## Proteins of cultured primary human epidermal keratinocytes under control conditions [1-306 of 3984]

Keratinocytes were isolated from the epidermis of healthy adult breast skin, pooled from three donors and grown on collagen-coated dishes in serum-free keratinocyte medium with pituitary extract, EGF and KGF. The cells were used at early passage, grown to 70–80% confluency and then kept for 24 h in growth medium containing only the PBS vehicle. They served as the untreated reference in a study of olfactomedin-4, a secreted glycoprotein that is raised in healing wounds and psoriatic skin. Whole-cell lysates were measured by label-free mass spectrometry.

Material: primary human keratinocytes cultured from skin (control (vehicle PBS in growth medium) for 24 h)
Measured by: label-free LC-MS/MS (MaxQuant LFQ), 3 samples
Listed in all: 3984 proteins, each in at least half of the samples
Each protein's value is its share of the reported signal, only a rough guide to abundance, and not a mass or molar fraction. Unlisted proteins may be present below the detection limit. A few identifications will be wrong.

| rank | gene name | protein | amount (%) |
| --- | --- | --- | --- |
| 1 | ACTG1 | Actin, cytoplasmic 2 | 2.2 |
| 2 | ANXA2/ANXA2P2 | Annexin A2 | 2.2 |
| 3 | S100A6 | Protein S100-A6 | 1.5 |
| 4 | SFN | 14-3-3 protein sigma | 1.3 |
| 5 | S100A11 | Protein S100-A11 | 1.3 |
| 6 | S100A2 | Protein S100-A2 | 1.2 |
| 7 | ACTC1/ACTG2/ACTA2/… | Actin, alpha cardiac muscle 1 | 1 |
| 8 | EEF1A1/EEF1A1P5 | Elongation factor 1-alpha 1 | 0.93 |
| 9 | YWHAZ | 14-3-3 protein zeta/delta | 0.92 |
| 10 | GAPDH | Glyceraldehyde-3-phosphate dehydrogenase | 0.82 |
| 11 | RPS27A/UBC | Ubiquitin-ribosomal protein eS31 fusion protein | 0.77 |
| 12 | PFN1 | Profilin-1 | 0.7 |
| 13 | PKM | Pyruvate kinase PKM | 0.68 |
| 14 | TMSB10 | Thymosin beta-10 | 0.68 |
| 15 | S100A10 | Protein S100-A10 | 0.66 |
| 16 | TUBB6 | Tubulin beta-6 chain | 0.66 |
| 17 | LDHA | L-lactate dehydrogenase A chain | 0.66 |
| 18 | ANXA1 | Annexin A1 | 0.66 |
| 19 | PPIA | Peptidyl-prolyl cis-trans isomerase A | 0.64 |
| 20 | ENO1 | Alpha-enolase | 0.59 |
| 21 | TUBA1B | Tubulin alpha-1B chain | 0.58 |
| 22 | HSPA5 | Endoplasmic reticulum chaperone BiP | 0.55 |
| 23 | TUBB4B | Tubulin beta-4B chain | 0.52 |
| 24 | HSP90AB1 | Heat shock protein HSP 90-beta | 0.49 |
| 25 | GSTP1 | Glutathione S-transferase P | 0.49 |
| 26 | TPM3 | Tropomyosin alpha-3 chain | 0.48 |
| 27 | HSP90B1 | Endoplasmin | 0.46 |
| 28 | NPM1 | Nucleophosmin | 0.45 |
| 29 | TXN | Thioredoxin | 0.44 |
| 30 | MT2A/MT1X/MT1G/… | Metallothionein-2 | 0.44 |
| 31 | CFL1 | Cofilin-1 | 0.43 |
| 32 | ACTN4 | Alpha-actinin-4 | 0.4 |
| 33 | LGALS1 | Galectin-1 | 0.39 |
| 34 | ALDOA | Fructose-bisphosphate aldolase A | 0.37 |
| 35 | HSP90AA1 | Heat shock protein HSP 90-alpha | 0.37 |
| 36 | NME2 | Nucleoside diphosphate kinase B | 0.36 |
| 37 | CALM3/CALM2/CALM1 | Calmodulin-3 | 0.35 |
| 38 | FSCN1 | Fascin | 0.35 |
| 39 | EIF5A/EIF5AL1 | Eukaryotic translation initiation factor 5A-1 | 0.34 |
| 40 | RPLP2 | Large ribosomal subunit protein P2 | 0.34 |
| 41 | SLC25A6 | ADP/ATP translocase 3 | 0.34 |
| 42 | PGK1 | Phosphoglycerate kinase 1 | 0.33 |
| 43 | TUBB | Tubulin beta chain | 0.33 |
| 44 | H4C1 | Histone H4 | 0.33 |
| 45 | ACTN1 | Alpha-actinin-1 | 0.32 |
| 46 | HSPA8 | Heat shock cognate 71 kDa protein | 0.32 |
| 47 | CALR | Calreticulin | 0.32 |
| 48 | MSN | Moesin | 0.31 |
| 49 | MYH9 | Myosin-9 | 0.3 |
| 50 | TPI1 | Triosephosphate isomerase | 0.29 |
| 51 | EEF2 | Elongation factor 2 | 0.29 |
| 52 | PRDX1 | Peroxiredoxin-1 | 0.29 |
| 53 | TAGLN2 | Transgelin-2 | 0.28 |
| 54 | SERPINB5 | Serpin B5 | 0.28 |
| 55 | MIF | Macrophage migration inhibitory factor | 0.28 |
| 56 | H3C1/H3-4 | Histone H3.1 | 0.27 |
| 57 | TUBB8 | Tubulin beta-8 chain | 0.27 |
| 58 | HSPD1 | 60 kDa heat shock protein, mitochondrial | 0.26 |
| 59 | DSTN | Destrin | 0.26 |
| 60 | MDH2 | Malate dehydrogenase, mitochondrial | 0.25 |
| 61 | LDHB | L-lactate dehydrogenase B chain | 0.24 |
| 62 | RAN | GTP-binding nuclear protein Ran | 0.24 |
| 63 | ARF1 | ADP-ribosylation factor 1 | 0.24 |
| 64 | DPP7 | Dipeptidyl peptidase 2 | 0.22 |
| 65 | HSPE1 | 10 kDa heat shock protein, mitochondrial | 0.22 |
| 66 | ALDH1A3 | Retinaldehyde dehydrogenase 3 | 0.22 |
| 67 | LMNA | Prelamin-A/C | 0.22 |
| 68 | ATP5F1B | ATP synthase F(1) complex subunit beta, mitochondrial | 0.21 |
| 69 | S100A16 | Protein S100-A16 | 0.21 |
| 70 | MYL6 | Myosin light polypeptide 6 | 0.21 |
| 71 | H2BC13/H2BC14/H2BC15/… | Histone H2B type 1-L | 0.21 |
| 72 | ANXA5 | Annexin A5 | 0.2 |
| 73 | ATP5F1A | ATP synthase F(1) complex subunit alpha, mitochondrial | 0.2 |
| 74 | GPI | Glucose-6-phosphate isomerase | 0.2 |
| 75 | CAP1 | Adenylyl cyclase-associated protein 1 | 0.2 |
| 76 | TPT1 | Translationally-controlled tumor protein | 0.2 |
| 77 | ANXA3 | Annexin A3 | 0.19 |
| 78 | VIM | Vimentin | 0.19 |
| 79 | SH3BGRL3 | SH3 domain-binding glutamic acid-rich-like protein 3 | 0.19 |
| 80 | MTHFD1 | C-1-tetrahydrofolate synthase, cytoplasmic | 0.19 |
| 81 | RPS21 | Small ribosomal subunit protein eS21 | 0.19 |
| 82 | YWHAE | 14-3-3 protein epsilon | 0.19 |
| 83 | EIF4A1 | Eukaryotic initiation factor 4A-I | 0.19 |
| 84 | VDAC1 | Non-selective voltage-gated ion channel VDAC1 | 0.18 |
| 85 | RPS12 | Small ribosomal subunit protein eS12 | 0.18 |
| 86 | CSTB | Cystatin-B | 0.18 |
| 87 | RAB6A | Ras-related protein Rab-6A | 0.18 |
| 88 | PPIB | Peptidyl-prolyl cis-trans isomerase B | 0.18 |
| 89 | VDAC2 | Non-selective voltage-gated ion channel VDAC2 | 0.18 |
| 90 | RAB1A | Ras-related protein Rab-1A | 0.18 |
| 91 | CLIC1 | Chloride intracellular channel protein 1 | 0.17 |
| 92 | PYGB | Glycogen phosphorylase, brain form | 0.17 |
| 93 | CSTA | Cystatin-A | 0.17 |
| 94 | P4HB | Protein disulfide-isomerase | 0.17 |
| 95 | PDIA3 | Protein disulfide-isomerase A3 | 0.17 |
| 96 | PHB1 | Prohibitin 1 | 0.17 |
| 97 | GOT2 | Aspartate aminotransferase, mitochondrial | 0.16 |
| 98 | H2AC20/H2AC18 | Histone H2A type 2-C | 0.16 |
| 99 | RPSA | Small ribosomal subunit protein uS2 | 0.16 |
| 100 | HNRNPK | Heterogeneous nuclear ribonucleoprotein K | 0.16 |
| 101 | YWHAQ | 14-3-3 protein theta | 0.16 |
| 102 | FASN | Fatty acid synthase | 0.16 |
| 103 | RPS10 | Small ribosomal subunit protein eS10 | 0.15 |
| 104 | RTN4 | Reticulon-4 | 0.15 |
| 105 | SLC3A2 | Amino acid transporter heavy chain SLC3A2 | 0.15 |
| 106 | TPM4 | Tropomyosin alpha-4 chain | 0.15 |
| 107 | FDPS | Farnesyl pyrophosphate synthase | 0.15 |
| 108 | CAPNS1 | Calpain small subunit 1 | 0.15 |
| 109 | PRDX5 | Peroxiredoxin-5, mitochondrial | 0.15 |
| 110 | ARHGDIA | Rho GDP-dissociation inhibitor 1 | 0.14 |
| 111 | FLNB | Filamin-B | 0.14 |
| 112 | H2AZ2/H2AZ1 | Histone H2A.V | 0.14 |
| 113 | SLC25A5 | ADP/ATP translocase 2 | 0.14 |
| 114 | SOD1 | Superoxide dismutase [Cu-Zn] | 0.14 |
| 115 | TKT | Transketolase | 0.13 |
| 116 | C1QBP | Complement component 1 Q subcomponent-binding protein, mitochondrial | 0.13 |
| 117 | RPLP1 | Large ribosomal subunit protein P1 | 0.13 |
| 118 | PDGFRB | Platelet-derived growth factor receptor beta | 0.13 |
| 119 | FKBP1A | Peptidyl-prolyl cis-trans isomerase FKBP1A | 0.13 |
| 120 | HMGB1/HMGB1P1 | High mobility group protein B1 | 0.13 |
| 121 | SERPINB2 | Plasminogen activator inhibitor 2 | 0.13 |
| 122 | CCT4 | T-complex protein 1 subunit delta | 0.13 |
| 123 | RPS3 | Small ribosomal subunit protein uS3 | 0.13 |
| 124 | TSPO | Translocator protein | 0.13 |
| 125 | S100A14 | Protein S100-A14 | 0.13 |
| 126 | MYH14 | Myosin-14 | 0.13 |
| 127 | PGAM1 | Phosphoglycerate mutase 1 | 0.12 |
| 128 | RHOA | Transforming protein RhoA | 0.12 |
| 129 | PCBP1 | Poly(rC)-binding protein 1 | 0.12 |
| 130 | SET | Protein SET | 0.12 |
| 131 | TUBA1A/TUBA3D/TUBA3C | Tubulin alpha-1A chain | 0.12 |
| 132 | RPLP0 | Large ribosomal subunit protein uL10 | 0.12 |
| 133 | RACK1 | Small ribosomal subunit protein RACK1 | 0.12 |
| 134 | WDR1 | WD repeat-containing protein 1 | 0.12 |
| 135 | GLO1 | Lactoylglutathione lyase | 0.12 |
| 136 | VCP | Transitional endoplasmic reticulum ATPase | 0.12 |
| 137 | YWHAB | 14-3-3 protein beta/alpha | 0.12 |
| 138 | PDIA4 | Protein disulfide-isomerase A4 | 0.12 |
| 139 | PTMA | Prothymosin alpha | 0.12 |
| 140 | CCT6A | T-complex protein 1 subunit zeta | 0.11 |
| 141 | KRT14 | Keratin, type I cytoskeletal 14 | 0.11 |
| 142 | HINT1 | Adenosine 5'-monophosphoramidase HINT1 | 0.11 |
| 143 | TMED10 | Transmembrane emp24 domain-containing protein 10 | 0.11 |
| 144 | NDUFB5 | NADH dehydrogenase [ubiquinone] 1 beta subcomplex subunit 5, mitochondrial | 0.11 |
| 145 | KRT5 | Keratin, type II cytoskeletal 5 | 0.11 |
| 146 | CSE1L | Exportin-2 | 0.11 |
| 147 | AHNAK | Neuroblast differentiation-associated protein AHNAK | 0.11 |
| 148 | PTGES3 | Prostaglandin E synthase 3 | 0.11 |
| 149 | AHCY | Adenosylhomocysteinase | 0.11 |
| 150 | TXNDC17 | Thioredoxin domain-containing protein 17 | 0.11 |
| 151 | BTF3 | Transcription factor BTF3 | 0.11 |
| 152 | EEF1G | Elongation factor 1-gamma | 0.11 |
| 153 | RPL5 | Large ribosomal subunit protein uL18 | 0.11 |
| 154 | HSPB1 | Heat shock protein beta-1 | 0.11 |
| 155 | DBI | Acyl-CoA-binding protein | 0.11 |
| 156 | PARK7 | Parkinson disease protein 7 | 0.1 |
| 157 | CCT2 | T-complex protein 1 subunit beta | 0.1 |
| 158 | ACTR2 | Actin-related protein 2 | 0.1 |
| 159 | PDIA6 | Protein disulfide-isomerase A6 | 0.1 |
| 160 | SLC25A3 | Solute carrier family 25 member 3 | 0.1 |
| 161 | RAB7A | Ras-related protein Rab-7a | 0.1 |
| 162 | EEF1D | Elongation factor 1-delta | 0.1 |
| 163 | RAB11B | Ras-related protein Rab-11B | 0.1 |
| 164 | RPL12 | Large ribosomal subunit protein uL11 | 0.099 |
| 165 | VCL | Vinculin | 0.099 |
| 166 | GDI2 | Rab GDP dissociation inhibitor beta | 0.098 |
| 167 | EEF1B2 | Elongation factor 1-beta | 0.098 |
| 168 | LIMA1 | LIM domain and actin-binding protein 1 | 0.097 |
| 169 | UPP1 | Uridine phosphorylase 1 | 0.097 |
| 170 | YWHAG | 14-3-3 protein gamma | 0.096 |
| 171 | CCT5 | T-complex protein 1 subunit epsilon | 0.095 |
| 172 | MYL12A/MYL12B | Myosin regulatory light chain 12A | 0.095 |
| 173 | TPD52L2 | Tumor protein D54 | 0.094 |
| 174 | CLTC | Clathrin heavy chain 1 | 0.094 |
| 175 | CTSB | Cathepsin B | 0.094 |
| 176 | TMSB4X | Thymosin beta-4 | 0.093 |
| 177 | TBL3 | Transducin beta-like protein 3 | 0.093 |
| 178 | RPL11 | Large ribosomal subunit protein uL5 | 0.092 |
| 179 | PHB2 | Prohibitin-2 | 0.091 |
| 180 | ITGB6 | Integrin beta-6 | 0.091 |
| 181 | CD59 | CD59 glycoprotein | 0.089 |
| 182 | FOCAD | Focadhesin | 0.089 |
| 183 | ACAT2 | Acetyl-CoA acetyltransferase, cytosolic | 0.089 |
| 184 | BEND5 | BEN domain-containing protein 5 | 0.088 |
| 185 | PLS3 | Plastin-3 | 0.088 |
| 186 | FABP5 | Fatty acid-binding protein 5 | 0.088 |
| 187 | BCAP31 | B-cell receptor-associated protein 31 | 0.087 |
| 188 | ABRACL | Costars family protein ABRACL | 0.087 |
| 189 | CRNKL1 | Crooked neck-like protein 1 | 0.087 |
| 190 | SQOR | Sulfide:quinone oxidoreductase, mitochondrial | 0.087 |
| 191 | TUBA1C | Tubulin alpha-1C chain | 0.087 |
| 192 | CCT8 | T-complex protein 1 subunit theta | 0.087 |
| 193 | KRT1 | Keratin, type II cytoskeletal 1 | 0.086 |
| 194 | CANX | Calnexin | 0.086 |
| 195 | PRDX6 | Peroxiredoxin-6 | 0.086 |
| 196 | PFKP | ATP-dependent 6-phosphofructokinase, platelet type | 0.086 |
| 197 | PEBP1 | Phosphatidylethanolamine-binding protein 1 | 0.085 |
| 198 | SCN2A | Sodium channel protein type 2 subunit alpha | 0.085 |
| 199 | CCT3 | T-complex protein 1 subunit gamma | 0.085 |
| 200 | MYL1/MYL3 | Myosin light chain 1/3, skeletal muscle isoform | 0.084 |
| 201 | CYCS | Cytochrome c | 0.084 |
| 202 | EZR | Ezrin | 0.083 |
| 203 | HSPA9 | Stress-70 protein, mitochondrial | 0.082 |
| 204 | TUBA4A | Tubulin alpha-4A chain | 0.082 |
| 205 | OTUB1 | Ubiquitin thioesterase OTUB1 | 0.081 |
| 206 | ITGB1 | Integrin beta-1 | 0.081 |
| 207 | CBR1 | Carbonyl reductase [NADPH] 1 | 0.081 |
| 208 | COTL1 | Coactosin-like protein | 0.081 |
| 209 | PSMA5 | Proteasome subunit alpha type-5 | 0.08 |
| 210 | UBA1 | Ubiquitin-like modifier-activating enzyme 1 | 0.08 |
| 211 | ACOT7 | Cytosolic acyl coenzyme A thioester hydrolase | 0.08 |
| 212 | RPS20 | Small ribosomal subunit protein uS10 | 0.079 |
| 213 | RAC2 | Ras-related C3 botulinum toxin substrate 2 | 0.079 |
| 214 | MAP4 | Microtubule-associated protein 4 | 0.079 |
| 215 | PHGDH | D-3-phosphoglycerate dehydrogenase | 0.078 |
| 216 | CD44 | CD44 antigen | 0.078 |
| 217 | CDC42 | Cell division control protein 42 homolog | 0.078 |
| 218 | OCIAD2 | OCIA domain-containing protein 2 | 0.077 |
| 219 | LGALS7 | Galectin-7 | 0.077 |
| 220 | RAB5C | Ras-related protein Rab-5C | 0.076 |
| 221 | ANXA8 | Annexin A8 | 0.076 |
| 222 | IQGAP1 | Ras GTPase-activating-like protein IQGAP1 | 0.076 |
| 223 | GNAI2 | Guanine nucleotide-binding protein G(i) subunit alpha-2 | 0.076 |
| 224 | ANXA6 | Annexin A6 | 0.075 |
| 225 | PTBP1 | Polypyrimidine tract-binding protein 1 | 0.075 |
| 226 | PA2G4 | Proliferation-associated protein 2G4 | 0.075 |
| 227 | PSAT1 | Phosphoserine aminotransferase | 0.075 |
| 228 | KPNB1 | Importin subunit beta-1 | 0.075 |
| 229 | SUMO3 | Small ubiquitin-related modifier 3 | 0.075 |
| 230 | PAICS | Bifunctional phosphoribosylaminoimidazole carboxylase/phosphoribosylaminoimidazole succinocarboxamide synthetase | 0.075 |
| 231 | PSMA6 | Proteasome subunit alpha type-6 | 0.074 |
| 232 | SERPINH1 | Serpin H1 | 0.074 |
| 233 | NACA | Nascent polypeptide-associated complex subunit alpha | 0.074 |
| 234 | SHMT2 | Serine hydroxymethyltransferase, mitochondrial | 0.074 |
| 235 | TPM2 | Tropomyosin beta chain | 0.074 |
| 236 | CTSD | Cathepsin D | 0.074 |
| 237 | FMNL2 | Formin-like protein 2 | 0.074 |
| 238 | CNN2 | Calponin-2 | 0.074 |
| 239 | TMED7/TICAM2 | Transmembrane emp24 domain-containing protein 7 | 0.073 |
| 240 | PDLIM1 | PDZ and LIM domain protein 1 | 0.073 |
| 241 | RPS5 | Small ribosomal subunit protein uS7 | 0.073 |
| 242 | CAPZA1 | F-actin-capping protein subunit alpha-1 | 0.073 |
| 243 | RPS14 | Small ribosomal subunit protein uS11 | 0.073 |
| 244 | MANF | Mesencephalic astrocyte-derived neurotrophic factor | 0.073 |
| 245 | RHOC | Rho-related GTP-binding protein RhoC | 0.071 |
| 246 | GNB1 | Guanine nucleotide-binding protein G(I)/G(S)/G(T) subunit beta-1 | 0.071 |
| 247 | NEDD8 | Ubiquitin-like protein NEDD8 | 0.071 |
| 248 | CCT7 | T-complex protein 1 subunit eta | 0.071 |
| 249 | FLNA | Filamin-A | 0.07 |
| 250 | RPS17 | Small ribosomal subunit protein eS17 | 0.07 |
| 251 | HNRNPD | Heterogeneous nuclear ribonucleoprotein D0 | 0.069 |
| 252 | RPL10A | Large ribosomal subunit protein uL1 | 0.069 |
| 253 | PSMB1 | Proteasome subunit beta type-1 | 0.069 |
| 254 | SUB1 | Activated RNA polymerase II transcriptional coactivator p15 | 0.069 |
| 255 | RPN1 | Dolichyl-diphosphooligosaccharide--protein glycosyltransferase subunit 1 | 0.068 |
| 256 | PCBP2 | Poly(rC)-binding protein 2 | 0.068 |
| 257 | ARF4 | ADP-ribosylation factor 4 | 0.068 |
| 258 | ACTR3 | Actin-related protein 3 | 0.068 |
| 259 | TCP1 | T-complex protein 1 subunit alpha | 0.068 |
| 260 | ARPC4 | Actin-related protein 2/3 complex subunit 4 | 0.067 |
| 261 | LRRC59 | Leucine-rich repeat-containing protein 59 | 0.067 |
| 262 | UAP1 | UDP-N-acetylhexosamine pyrophosphorylase | 0.067 |
| 263 | NAP1L1 | Nucleosome assembly protein 1-like 1 | 0.067 |
| 264 | PPP2R1A | Serine/threonine-protein phosphatase 2A 65 kDa regulatory subunit A alpha isoform | 0.066 |
| 265 | ABLIM1 | Actin-binding LIM protein 1 | 0.066 |
| 266 | SNRPB/SNRPN | Small nuclear ribonucleoprotein-associated proteins B and B' | 0.066 |
| 267 | GNG12 | Guanine nucleotide-binding protein G(I)/G(S)/G(O) subunit gamma-12 | 0.066 |
| 268 | HSD17B12 | Very-long-chain 3-oxoacyl-CoA reductase | 0.065 |
| 269 | NCL | Nucleolin | 0.065 |
| 270 | WARS1 | Tryptophan--tRNA ligase, cytoplasmic | 0.065 |
| 271 | SFPQ | Splicing factor, proline- and glutamine-rich | 0.065 |
| 272 | TUFM | Elongation factor Tu, mitochondrial | 0.065 |
| 273 | CSRP1 | Cysteine and glycine-rich protein 1 | 0.064 |
| 274 | RPS27L | Ribosomal protein eS27-like | 0.064 |
| 275 | HDGF | Hepatoma-derived growth factor | 0.064 |
| 276 | PSMD13 | 26S proteasome non-ATPase regulatory subunit 13 | 0.064 |
| 277 | CYB5R3 | NADH-cytochrome b5 reductase 3 | 0.064 |
| 278 | XRCC5 | X-ray repair cross-complementing protein 5 | 0.064 |
| 279 | GANAB | Neutral alpha-glucosidase AB | 0.063 |
| 280 | LAMP1 | Lysosome-associated membrane glycoprotein 1 | 0.063 |
| 281 | CAPN2 | Calpain-2 catalytic subunit | 0.063 |
| 282 | MTPN | Myotrophin | 0.062 |
| 283 | AK2 | Adenylate kinase 2, mitochondrial | 0.062 |
| 284 | ARPC5 | Actin-related protein 2/3 complex subunit 5 | 0.062 |
| 285 | DDX39B | Spliceosome RNA helicase DDX39B | 0.062 |
| 286 | ATP5IF1 | ATPase inhibitor, mitochondrial | 0.062 |
| 287 | RPL21 | Large ribosomal subunit protein eL21 | 0.062 |
| 288 | RAC1/RAC3 | Ras-related C3 botulinum toxin substrate 1 | 0.062 |
| 289 | COL17A1 | Collagen alpha-1(XVII) chain | 0.062 |
| 290 | ESD | S-formylglutathione hydrolase | 0.061 |
| 291 | ARPC3 | Actin-related protein 2/3 complex subunit 3 | 0.061 |
| 292 | SERBP1 | SERPINE1 mRNA-binding protein 1 | 0.061 |
| 293 | NUTF2 | Nuclear transport factor 2 | 0.061 |
| 294 | STMN1 | Stathmin | 0.061 |
| 295 | HSPA1B/HSPA1A | Heat shock 70 kDa protein 1B | 0.061 |
| 296 | KRT10 | Keratin, type I cytoskeletal 10 | 0.06 |
| 297 | PEA15 | Astrocytic phosphoprotein PEA-15 | 0.06 |
| 298 | RAP1B/RAP1BL | Ras-related protein Rap-1b | 0.06 |
| 299 | PSMD2 | 26S proteasome non-ATPase regulatory subunit 2 | 0.06 |
| 300 | NAMPT | Nicotinamide phosphoribosyltransferase | 0.06 |
| 301 | SERPINB1 | Leukocyte elastase inhibitor | 0.06 |
| 302 | RPL38 | Large ribosomal subunit protein eL38 | 0.06 |
| 303 | FTH1 | Ferritin heavy chain | 0.06 |
| 304 | CS | Citrate synthase, mitochondrial | 0.06 |
| 305 | DYNLL1 | Dynein light chain 1, cytoplasmic | 0.059 |
| 306 | CTSC | Dipeptidyl peptidase 1 | 0.059 |

Cytoskeletal and glycolytic proteins lead the list, together with several S100 calcium-binding proteins (S100A6, S100A11, S100A2, S100A10), annexins A1 and A2, and the epithelial 14-3-3 sigma (SFN). This pattern fits proliferating basal-type keratinocytes. Keratins, the main structural proteins of these cells, do not appear among the most abundant entries, possibly because contaminant filtering removed them, so their absence should not be read as biology. Values are shares of total protein intensity, not absolute amounts. The three replicates are repeat cultures of one pool of cells from three donors, not three separate individuals.